# CELSR3 Cadherin EGF LAG seven-pass G-type receptor 3, Homo sapiens

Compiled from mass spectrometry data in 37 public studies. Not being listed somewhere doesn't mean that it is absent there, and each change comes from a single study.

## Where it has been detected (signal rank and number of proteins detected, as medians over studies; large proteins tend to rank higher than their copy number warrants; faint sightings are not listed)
* iPSC-derived neural cells — rank 1200 of 8300 (1 study)
* macrophages — rank 810 of 3900 (1 study)
* skeletal muscle myotubes — rank 990 of 3600 (1 study)
* heart left ventricle — rank 1600 of 2500 (1 study)
* medulloblastoma — rank 3200 of 8200 (1 study)
* medulloblastoma tumor — rank 3300 of 8300 (1 study)
* induced neurons — rank 3200 of 7600 (3 studies, 3000 to 3500)
* iPSC-derived neurons — rank 3700 of 8100 (3 studies, 3600 to 3900)
* iPSC-derived dopaminergic neurons — rank 3900 of 8800 (1 study)
* iPSC-derived neuronal cells — rank 3700 of 7600 (1 study)
* SCaBER cells — rank 3100 of 5400 (1 study)
* cortical organoids — rank 3300 of 6100 (1 study)
* iPSC-derived cortical neurons — rank 3400 of 5500 (2 studies, 2700 to 4000)
* Mast97 cells — rank 4400 of 8700 (1 study)
* 2-cell embryo — rank 4000 of 6100 (1 study)
* MAST109 cells — rank 4800 of 8700 (1 study)
* germinal vesicle oocytes — rank 4000 of 6000 (1 study)
* RC-K8 cells — rank 4700 of 7800 (1 study)
* SH-SY5Y cells — rank 4800 of 8100 (2 studies)
* KCNR cells — rank 5600 of 8700 (1 study)

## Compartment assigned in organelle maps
* plasma membrane — iNeurons

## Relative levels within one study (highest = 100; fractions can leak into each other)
* central nervous system cancer cell lines 100, thyroid cancer cells 58, prostate cancer cell lines 54, kidney cancer cell lines 46, down to pleura cancer cell lines 15

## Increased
* human A673 Ewing sarcoma cells | 3D culture vs 2D adherent culture, control shGFP cells | 1.5x (n=3)
* 10-week cortical organoids differentiated from human induced pluripotent stem cells vs human induced pluripotent stem cells (UCLiOO017-A-1 line) | cortical organoids (IDMA medium) vs undifferentiated iPSCs | quantified only in IDMA organoid (n=3)
* human HT-1080 fibrosarcoma cells | RSL3 vs vehicle (DMSO) | 1.5x (n=3)
* human hiPSC-derived Ngn2-induced neurons vs human hiPSCs | Ngn2-induced neurons (18 days) vs hiPSCs | 30x (n=2)
* H9 human embryonic stem cells differentiating into induced neurons by NGN2 induction | day 4 vs day 0 of neuronal differentiation | 1.4x (n=2)
* H9 human embryonic stem cells differentiating into induced neurons by NGN2 induction | day 6 vs day 0 of neuronal differentiation | 3.9x (n=2)
* H9 human embryonic stem cells differentiating into induced neurons by NGN2 induction | day 8 vs day 0 of neuronal differentiation | 4.8x (n=2)
* H9 human embryonic stem cells differentiating into induced neurons by NGN2 induction | day 10 vs day 0 of neuronal differentiation | 6x (n=2)
* H9 human embryonic stem cells differentiating into induced neurons by NGN2 induction | day 12 vs day 0 of neuronal differentiation | 7x (n=2)
* human iPSC-derived cells carrying doxycycline-inducible NGN2, cultured feeder-free | day 7 of neuronal induction vs undifferentiated iPSCs | 12x (n=3)
* human iPSC-derived cells carrying doxycycline-inducible NGN2, cultured feeder-free | day 14 of neuronal induction vs undifferentiated iPSCs | 12x (n=3)
* human KOLF2.1J iPSCs differentiated into neurons in culture | day 3 of neuronal differentiation vs undifferentiated iPSCs | 5.4x (n=5)
* human KOLF2.1J iPSCs differentiated into neurons in culture | day 7 of neuronal differentiation vs undifferentiated iPSCs | 17x (n=5)
* human KOLF2.1J iPSCs differentiated into neurons in culture | day 10 of neuronal differentiation vs undifferentiated iPSCs | 16x (n=5)
* human KOLF2.1J iPSCs differentiated into neurons in culture | day 14 of neuronal differentiation vs undifferentiated iPSCs | 18x (n=5); this study has 2 more such comparisons
* human Ff-I01 iPSCs differentiated into hepatocyte-like cells in 2D culture | day 4 of differentiation vs day 0 iPSCs | 5.5x (n=2)
* human Ff-I01 iPSCs differentiated into hepatocyte-like cells in 2D culture | day 9 of differentiation vs day 0 iPSCs | 2.3x (n=3)
* human LUHMES cells differentiated towards neurons in culture | day 15 of differentiation vs day 0, wild type | quantified only in WT day 15 (n=3)
* human SH-SY5Y neuroblastoma cells | differentiated vs undifferentiated, wild type | 2.5x (n=3)
* intact dorsal forebrain-enriched telencephalic organoids grown from human H9 embryonic stem cells | day 90 vs day 60 | 1.5x (n=3)

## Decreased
* human A375 melanoma cells | riboflavin-deficient vs 1 µM riboflavin medium, 144 h | quantified only in riboflavin 144 h (n=5)
* angular gyrus of human brain, sarkosyl-insoluble fraction | Alzheimer's disease vs age-matched controls | 2.6x (n=44)
* human HEK293T cells | miR-34a vs negative control siRNA | 1.8x (n=5)
* human HEK293T cells | abasic-modified miR-34a vs negative control siRNA | 1.9x (n=5)
* H9 human embryonic stem cells differentiating into induced neurons by NGN2 induction | day 1 vs day 0 of neuronal differentiation | 1.9x (n=2)
* H9 human embryonic stem cells differentiating into induced neurons by NGN2 induction | day 2 vs day 0 of neuronal differentiation | 1.7x (n=2)
* human induced pluripotent stem cells 201B7 vs human dermal fibroblasts HDF1388 in culture | iPSC 201B7 vs parental dermal fibroblasts | 5.9x (n=3)
* human SW1222 colorectal cancer cells | acidic pH 6.4 vs pH 7.4, both in hypoxia | 2.5x (n=3)

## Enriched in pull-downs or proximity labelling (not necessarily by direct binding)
* anti-His pull-downs from human HEK293T Flp-In T-REx cells after DSP cross-linking and digitonin lysis | AFG3L2 E408Q-His pull-down vs cells without His-tagged bait | 3.6x (n=4)
* streptavidin pull-downs from patient-derived glioblastoma culture U3047MG | endocytosed biotinylated capture vs control capture, hypoxia | quantified only in Endocytosed hypoxia (n=3)

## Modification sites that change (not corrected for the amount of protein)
* S3097 and/or S3101 phosphorylation (Q9NYQ7): human SH-SY5Y neuroblastoma cells, serum-starved for 4 h | 1Ins analog (10 nM, 15 min) vs unstimulated | 1.5x lower (n=6)
* S3140 phosphorylation (Q9NYQ7): human pluripotent stem cells differentiating into cerebral organoids | 8 days vs 0 min of differentiation | 2.4x higher (n=4)
* S3175 phosphorylation (Q9NYQ7): human pluripotent stem cells differentiating into cerebral organoids | 8 days vs 0 min of differentiation | 2.1x higher (n=4)
* S3200 phosphorylation (Q9NYQ7): human SH-SY5Y neuroblastoma cells, serum-starved for 4 h | 1Ins analog (10 nM, 15 min) vs unstimulated | 1.8x higher (n=6)